Title: Methyl-CpG-binding protein 2 (Mecp2) in Mus musculus [Q9Z2D6] (entries 1 to 183 of 366)

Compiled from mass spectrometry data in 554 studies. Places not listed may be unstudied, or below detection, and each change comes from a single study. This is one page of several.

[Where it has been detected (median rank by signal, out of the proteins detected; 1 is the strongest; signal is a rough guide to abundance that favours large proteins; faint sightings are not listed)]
• glomerular endothelial cells; #51 of 4000 (1 study)
• mesangial cells; #80 of 3500 (1 study)
• glomeruli; #180 of 9700 (1 study)
• cone photoreceptors; #69 of 1100 (1 study)
• kidney glomerulus; #300 of 8800 (1 study)
• B cells; #290 of 6000 (3 studies, 260 to 3400)
• peritoneal exudate cells; #280 of 4700 (1 study)
• naive CD8+ T cells; #300 of 4700 (2 studies, 120 to 470)
• neural retina; #380 of 6200 (2 studies, 100 to 660)
• rod photoreceptors; #160 of 1100 (1 study)
• forebrain excitatory neurons; #360 of 4700 (1 study)
• spleen B cells; #430 of 5900 (2 studies, 420 to 440)
• brain endothelial cells; #360 of 3700 (6 studies, 120 to 1100)
• aortic root; #320 of 2400 (1 study)
• retina; #360 of 3000 (16 studies, middle half 180 to 520)
• marginal zone B cells; #460 of 4900 (1 study)
• splenic marginal zone B cells; #460 of 4900 (1 study)
• splenic red pulp macrophages; #530 of 6400 (1 study)
• dentate gyrus granule cell layer; #410 of 3700 (1 study)
• cerebral microvessels; #370 of 2300 (1 study)
• CD4+ T cells; #630 of 6600 (8 studies, middle half 550 to 1100)
• liver-recruited macrophages; #540 of 4600 (1 study)
• tendon; #480 of 3600 (1 study)
• liver sinusoidal endothelial cells; #700 of 6500 (1 study)
• inhibitory forebrain neurons; #530 of 3800 (1 study)
• olfactory bulb; #530 of 3600 (3 studies, 330 to 840)
• cortical GFP-negative cells; #560 of 3900 (2 studies, 420 to 700)
• cerebellum; #520 of 3400 (13 studies, middle half 390 to 730)
• kidney cortex; #390 of 1800 (1 study)
• dorsal root ganglion macrophages; #400 of 1900 (1 study)
• thoracic aorta; #830 of 7900 (1 study)
• peritoneal macrophages; #770 of 6800 (1 study)
• nucleus pulposus; #630 of 4300 (1 study)
• naive CD4+ T cells; #560 of 3500 (4 studies, 390 to 620)
• glomerulus; #650 of 4200 (5 studies, 300 to 1100)
• frontal cortex; #750 of 5400 (2 studies, 560 to 950)
• trachea; #370 of 1300 (1 study)
• forebrain; #720 of 4700 (2 studies, 510 to 940)
• circle of Willis; #680 of 4000 (1 study)
• muscle-tendon junction; #630 of 3400 (1 study)
• activated B cells; #980 of 7800 (2 studies, 880 to 1100)
• lung endothelial cells; #340 of 900 (1 study)
• heart endothelial cells; #330 of 820 (1 study)
• pancreatic islets; #890 of 5700 (6 studies, 730 to 2300)
• thalamus; #1100 of 8800 (1 study)
• peritoneal mast cells; #860 of 4700 (1 study)
• prefrontal cortex; #950 of 5600 (4 studies, 720 to 1100)
• microglia; #1000 of 6100 (8 studies, middle half 670 to 1400)
• striatum; #920 of 5100 (9 studies, middle half 710 to 1100)
• diaphragm; #1000 of 6100 (1 study)
• hypothalamus; #1000 of 6000 (7 studies, 610 to 1100)
• cultured microglia; #1100 of 7000 (1 study)
• kidney abscess (Mus musculus with Staphylococcus aureus); #610 of 2100 (1 study)
• podocytes; #1000 of 5500 (2 studies, 110 to 1900)
• hippocampal CA pyramidal cell layer; #840 of 3800 (1 study)
• abscess interface (Mus musculus with Staphylococcus aureus); #650 of 2200 (1 study)
• cultured hippocampal neurons; #940 of 4400 (1 study)
• dorsal root ganglion; #1300 of 7900 (3 studies, 890 to 1300)
• T cells; #1000 of 5100 (4 studies, 670 to 4500)
• activated CD4+ T cells; #970 of 4600 (2 studies, 940 to 1000)
• hepatoma cells; #1300 of 8600 (1 study)
• alveolar type 2 cells; #910 of 3700 (1 study)
• superior mesenteric artery; #740 of 2400 (1 study)
• brain; #1100 of 5000 (42 studies, middle half 760 to 1700)
• skeletal muscle endothelial cells; #440 of 810 (1 study)
• primary neurons; #1500 of 9200 (1 study)
• cortical neurons (Mus musculus with West Nile virus); #1100 of 4800 (1 study)
• spleen; #1300 of 6600 (11 studies, middle half 700 to 2600)
• ventral tegmental area; #910 of 3200 (1 study)
• middle cerebral artery; #520 of 1100 (1 study)
• kidney tubules; #1300 of 6100 (2 studies, 1200 to 1300)
• cortical thymic epithelial cells; #900 of 2900 (1 study)
• cortical neurons; #1200 of 5200 (8 studies, middle half 860 to 1600)
• hematopoietic stem cells; #670 of 1500 (3 studies, 500 to 720)
• hippocampus; #1200 of 4300 (36 studies, middle half 980 to 1400)
• cerebral cortex; #1200 of 4800 (14 studies, middle half 900 to 1600)
• aorta; #1200 of 4000 (4 studies, 420 to 1700)
• motor cortex; #840 of 2100 (1 study)
• gastric epithelial cells; #1200 of 4400 (1 study)
• brainstem; #1300 of 5000 (2 studies, 950 to 1700)
• GT1-7 cells; #1200 of 4200 (1 study)
• splenic CD4+ T cells; #790 of 1700 (1 study)
• cecum; #1300 of 4200 (1 study)
• nucleus accumbens; #840 of 1900 (3 studies, 710 to 3400)
• ovary; #1600 of 6900 (2 studies, 980 to 2300)
• gonadal adipose tissue; #1600 of 6400 (1 study)
• Th17 cells; #1600 of 6000 (1 study)
• stomach; #1800 of 7700 (3 studies, 1400 to 2800)
• pancreas; #1800 of 7400 (2 studies, 1400 to 2100)
• visceral adipose tissue; #1600 of 6300 (2 studies, 1500 to 1700)
• muscle stem cells; #1600 of 5900 (2 studies, 140 to 3000)
• paw skin; #1700 of 6900 (2 studies, 900 to 2500)
• lung; #1600 of 5700 (17 studies, middle half 640 to 1900)
• large intestine; #1800 of 7300 (1 study)
• natural killer cells; #1400 of 4600 (2 studies, 340 to 2500)
• mast cells; #1700 of 6600 (1 study)
• hippocampal neurons; #1800 of 7300 (2 studies, 1400 to 2200)
• mixed forebrain culture; #1200 of 3300 (1 study)
• colon epithelium (Mus musculus with Citrobacter rodentium); #1700 of 6300 (1 study)
• cardiomyocytes; #1600 of 5800 (2 studies, 1200 to 2100)
• spinal cord; #1200 of 3300 (5 studies, 610 to 1900)
• suprachiasmatic nucleus; #870 of 1500 (1 study)
• soleus muscle; #1600 of 4800 (5 studies, 1100 to 2100)
• subcutaneous white adipose tissue; #1900 of 7100 (2 studies, 1500 to 2300)
• lineage-negative bone marrow cells; #1400 of 4000 (1 study)
• lung neutrophils; #1500 of 4000 (2 studies, 900 to 2000)
• heart; #1500 of 4400 (23 studies, middle half 880 to 1700)
• cornea; #780 of 1100 (1 study)
• aortic arch; #1000 of 1900 (2 studies, 1000 to 1100)
• sciatic nerve; #1900 of 6700 (4 studies, 1400 to 2000)
• thymus; #2100 of 7900 (2 studies, 1800 to 2300)
• kidney; #1800 of 5700 (19 studies, middle half 1100 to 2000)
• epididymal white adipose tissue; #1700 of 5500 (4 studies, 1100 to 3500)
• liver endothelial cells; #1500 of 4100 (1 study)
• proximal colon; #1800 of 5900 (1 study)
• prostate; #1300 of 3100 (2 studies, 1100 to 1500)
• colon epithelial cells; #2100 of 7300 (2 studies, 2000 to 2200)
• lung tumor; #1700 of 5000 (2 studies, 780 to 2700)
• subcutaneous adipose tissue; #1900 of 6200 (2 studies, 1400 to 2400)
• cortex; #1200 of 2500 (3 studies, 1100 to 1300)
• distal colon; #1900 of 6000 (1 study)
• cortical cultures; #1600 of 4200 (1 study)
• ileum; #1900 of 6100 (1 study)
• preMegE bone marrow progenitors; #1600 of 4200 (1 study)
• cortical cultures (Mus musculus with Human alphaherpesvirus 1); #1600 of 4100 (1 study)
• right atrium; #1900 of 5500 (2 studies, 1700 to 2100)
• spinal cord stem cell cultures; #1800 of 4900 (1 study)
• EpH4 cells; #1100 of 1800 (1 study)
• hepatocytes; #2100 of 6600 (3 studies, 840 to 2800)
• cortical projection neurons; #990 of 1400 (1 study)
• bone marrow; #2000 of 5800 (2 studies, 1400 to 2600)
• left ventricle; #1800 of 4800 (5 studies, 1300 to 3100)
• brown adipose tissue; #1800 of 4700 (7 studies, 1000 to 2400)
• colon (Mus musculus with Citrobacter rodentium); #1900 of 4700 (1 study)
• submandibular gland; #1700 of 3900 (1 study)
• sublingual gland; #1800 of 3900 (1 study)
• Purkinje cells; #1500 of 2600 (1 study)
• CD8+ T cells; #2300 of 6800 (10 studies, middle half 660 to 3400)
• midbrain; #2000 of 5100 (1 study)
• Paneth cells (Mus musculus with Salmonella enterica); #1900 of 4600 (1 study)
• intestine; #2500 of 7800 (2 studies, 2200 to 2900)
• tibialis anterior muscle; #1600 of 3000 (1 study)
• right ventricle; #2000 of 4800 (4 studies, 1400 to 2500)
• lung fibroblasts; #2400 of 7100 (1 study)
• reprogrammed hepatocytes; #1800 of 3800 (1 study)
• spermatogonia; #2200 of 5900 (2 studies, 1500 to 3000)
• skeletal muscle; #1800 of 3700 (11 studies, middle half 1300 to 2400)
• adipose tissue; #2400 of 6500 (1 study)
• bone marrow pro/pre-B cells; #2000 of 4200 (1 study)
• NIH-3T3 cells; #2300 of 5700 (3 studies, 2200 to 2900)
• left atrium; #2200 of 5300 (2 studies, 1700 to 2700)
• cortico-hippocampal neurons; #1900 of 4000 (1 study)
• Paneth cells; #2100 of 4600 (1 study)
• gastrocnemius muscle; #1800 of 3400 (3 studies, 1300 to 1900)
• preCFU-E bone marrow progenitors; #2100 of 4400 (1 study)
• neural stem cells; #2000 of 4000 (1 study)
• neuroblastoma tumor; #2900 of 8200 (2 studies, 2400 to 3400)
• fibroblasts; #2600 of 6400 (2 studies, 2400 to 2800)
• embryo head; #2800 of 7400 (1 study)
• astrocytes; #2700 of 6800 (2 studies, 1200 to 4200)
• liver; #2400 of 5400 (54 studies, middle half 1800 to 2800)
• heart left ventricle; #2400 of 5000 (3 studies, 850 to 2600)
• Th2 cells; #2800 of 7200 (2 studies, 2700 to 3000)
• spinal cord macrophages; #3100 of 8400 (1 study)
• intestinal crypts; #2100 of 3800 (2 studies, 2000 to 2200)
• bone marrow neutrophils; #2300 of 4200 (1 study)
• gonadal white adipocytes; #3100 of 7600 (1 study)
• lymph node T cells; #2900 of 7000 (1 study)
• lung adenocarcinoma cells; #2600 of 5500 (1 study)
• small intestine; #2700 of 6000 (2 studies, 1500 to 4000)
• primary myoblasts; #2700 of 6000 (1 study)
• pancreatic cancer cells; #3000 of 7100 (1 study)
• RAW264.7 cells; #2400 of 4500 (2 studies, 1100 to 3700)
• sperm; #2200 of 3800 (2 studies, 1800 to 2600)
• IMG microglial cells; #3200 of 7700 (2 studies, 2800 to 3600)
• colon; #2500 of 4800 (7 studies, 1900 to 6300)
• quadriceps muscle; #2400 of 4200 (2 studies, 1500 to 3300)
• spermatocytes; #3100 of 7000 (1 study)
• muscle; #2200 of 3500 (1 study)
• blood progenitor cells; #3500 of 8300 (1 study)
• γδT17 cells; #3000 of 6100 (1 study)
• fetal liver HSPCs; #2200 of 3300 (1 study)
• cancer-associated fibroblasts; #2900 of 5500 (1 study)